== Slc35e3 – Solute carrier family 35 member E3 in Mus musculus ==

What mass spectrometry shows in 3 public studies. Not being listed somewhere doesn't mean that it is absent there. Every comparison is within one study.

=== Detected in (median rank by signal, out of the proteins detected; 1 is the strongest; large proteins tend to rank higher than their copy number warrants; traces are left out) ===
- primary neurons  #5400 of 9200 (1 study)

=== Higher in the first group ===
- CYLD-deficient vs wild-type, day 3 of reprogramming [mouse embryonic fibroblasts and early iPSC colonies during reprogramming with Yamanaka factors]: 2× (n=3)
- CYLD-deficient vs wild-type, day 4 of reprogramming [mouse embryonic fibroblasts and early iPSC colonies during reprogramming with Yamanaka factors]: 1.9× (n=3)
- cold (5 °C) vs thermoneutral (30 °C), 3 weeks [subcutaneous white adipose tissue of male C57BL/6J mice]: 1.6× (n=5)